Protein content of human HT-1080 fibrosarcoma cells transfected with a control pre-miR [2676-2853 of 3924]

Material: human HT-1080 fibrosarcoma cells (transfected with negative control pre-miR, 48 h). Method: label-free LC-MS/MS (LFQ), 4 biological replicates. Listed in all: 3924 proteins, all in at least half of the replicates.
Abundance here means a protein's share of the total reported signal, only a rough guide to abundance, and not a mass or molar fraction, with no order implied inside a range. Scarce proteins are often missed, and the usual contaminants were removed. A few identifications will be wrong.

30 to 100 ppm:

| gene name | accession |
| --- | --- |
| AATF | Q9NY61 |
| ABHD11 | Q8NFV4 |
| ADAM10 | O14672 |
| ADAM9 | Q13443 |
| AKR1C1/AKR1C2 | Q04828 |
| AKT2 | P31751 |
| APP | P05067 |
| ARFGAP3 | Q9NP61 |
| ARHGAP18 | Q8N392 |
| ARMC10 | Q8N2F6 |
| ASAH1 | Q13510 |
| ATG5 | Q9H1Y0 |
| BCL2L1 | Q07817 |
| BNIP1 | Q12981 |
| BRAT1 | Q6PJG6 |
| CADM1 | Q9BY67 |
| CAMK2D | Q13557 |
| CD58 | P19256 |
| CD70 | P32970 |
| CDC20 | Q12834 |
| CDC73 | Q6P1J9 |
| CDKN2AIPNL | Q96HQ2 |
| CHD1/CHD2 | O14646 |
| CHMP4A | Q9BY43 |
| CNOT10 | Q9H9A5 |
| COIL | P38432 |
| COMMD4 | Q9H0A8 |
| CPSF4 | O95639 |
| CRTAP | O75718 |
| CSTB | P04080 |
| CZIB | Q9NWV4 |
| DDX3Y | O15523 |
| DDX51 | Q8N8A6 |
| DOCK10 | Q96BY6 |
| DOCK7 | Q96N67 |
| DYNLT3 | P51808 |
| EI24 | O14681 |
| EMC8 | O43402 |
| ENDOD1 | O94919 |
| EPHB2 | P29323 |
| EPM2AIP1 | Q7L775 |
| EPS8 | Q12929 |
| ERAL1 | O75616 |
| ERGIC2 | Q96RQ1 |
| ERI1 | Q8IV48 |
| ERRFI1 | Q9UJM3 |
| ESF1 | Q9H501 |
| EXOC1 | Q9NV70 |
| FBXO7 | Q9Y3I1 |
| FKBP8 | Q14318 |
| FRYL | O94915 |
| FTSJ1 | Q9UET6 |
| GABPB1 | Q06547 |
| GALK1 | P51570 |
| GBP1/GBP3 | P32455 |
| GDAP1 | Q8TB36 |
| GLB1 | P16278 |
| GLMN | Q92990 |
| GLYR1 | Q49A26 |
| GNE | Q9Y223 |
| GOLGA2 | Q08379 |
| GPX1 | P07203 |
| GSTM1/GSTM4 | P09488 |
| GTPBP1 | O00178 |
| HACD2 | Q6Y1H2 |
| HIKESHI | Q53FT3 |
| HLTF | Q14527 |
| HOOK3 | Q86VS8 |
| IDH3G | P51553 |
| IMP3 | Q9NV31 |
| IMPDH1 | P20839 |
| IRF2BP2 | Q7Z5L9 |
| IVD | P26440 |
| IWS1 | Q96ST2 |
| KIF11 | P52732 |
| KIF4A | O95239 |
| KLC2 | Q9H0B6 |
| LSM7 | Q9UK45 |
| MAN2A1 | Q16706 |
| MDC1 | Q14676 |
| MDN1 | Q9NU22 |
| MIEN1 | Q9BRT3 |
| MINPP1 | Q9UNW1 |
| MPZL1 | O95297 |
| MRPL19 | P49406 |
| MRPL23 | Q16540 |
| MRPS26 | Q9BYN8 |
| MT1X/MT2A/MT1G/… | P80297 |
| MVB12A | Q96EY5 |
| MYEF2 | Q9P2K5 |
| MYO6 | Q9UM54 |
| NACC1 | Q96RE7 |
| NCOA5 | Q9HCD5 |
| NCS1 | P62166 |
| NDUFB7 | P17568 |
| NEFL | P07196 |
| NEU1 | Q99519 |
| NHERF2 | Q15599 |
| NIT1 | Q86X76 |
| NKRF | O15226 |
| NUBP1 | P53384 |
| ORC2 | Q13416 |
| OSTF1 | Q92882 |
| OTULIN | Q96BN8 |
| P4HA2 | O15460 |
| PAK4 | O96013 |
| PALS2 | Q9NZW5 |
| PAPOLA/PAPOLB | P51003 |
| PDP1 | Q9P0J1 |
| PIGS | Q96S52 |
| PIK3R4 | Q99570 |
| PIP4K2C | Q8TBX8 |
| PIP5K1A | Q99755 |
| PKN1 | Q16512 |
| PLCG1 | P19174 |
| PMM2 | O15305 |
| POLR3D | P05423 |
| PPIG | Q13427 |
| PPP2R5E | Q16537 |
| PREB | Q9HCU5 |
| PTBP3 | O95758 |
| RAB12 | Q6IQ22 |
| RAB31 | Q13636 |
| RAB32 | Q13637 |
| RABGAP1 | Q9Y3P9 |
| RAD50 | Q92878 |
| RAI14 | Q9P0K7 |
| RBM22 | Q9NW64 |
| RBMS1 | P29558 |
| RFTN1 | Q14699 |
| RNF114 | Q9Y508 |
| RNF13 | O43567 |
| RPA3 | P35244 |
| RPF1 | Q9H9Y2 |
| RRAS | P10301 |
| RTCA | O00442 |
| RTF2 | Q9BY42 |
| SCAF4 | O95104 |
| SCCPDH | Q8NBX0 |
| SDC1 | P18827 |
| SDF2 | Q99470 |
| SGPL1 | O95470 |
| SH3GLB2 | Q9NR46 |
| SHCBP1 | Q8NEM2 |
| SIN3A | Q96ST3 |
| SKIC3 | Q6PGP7 |
| SLC30A7 | Q8NEW0 |
| SNF8 | Q96H20 |
| SNX17 | Q15036 |
| SNX9 | Q9Y5X1 |
| SPC25 | Q9HBM1 |
| SREK1 | Q8WXA9 |
| SSU72 | Q9NP77 |
| TGOLN2 | O43493 |
| TK1 | P04183 |
| TLE3/TLE2/TLE1/… | Q04726 |
| TMEM41B | Q5BJD5 |
| TMEM63B | Q5T3F8 |
| TPRG1L | Q5T0D9 |
| TRAM1 | Q15629 |
| TTC27 | Q6P3X3 |
| UBE2T | Q9NPD8 |
| UBE3C | Q15386 |
| UBE4A | Q14139 |
| UBE4B | O95155 |
| UBQLN2 | Q9UHD9 |
| UBXN4 | Q92575 |
| USP16 | Q9Y5T5 |
| UTP20 | O75691 |
| VPS18 | Q9P253 |
| VPS26B | Q4G0F5 |
| VPS37B | Q9H9H4 |
| WDR70 | Q9NW82 |
| YAP1 | P46937 |
| YIPF3 | Q9GZM5 |
| ZC3H18 | Q86VM9 |
| ZFP36L1 | Q07352 |
| ZNRD2 | O60232 |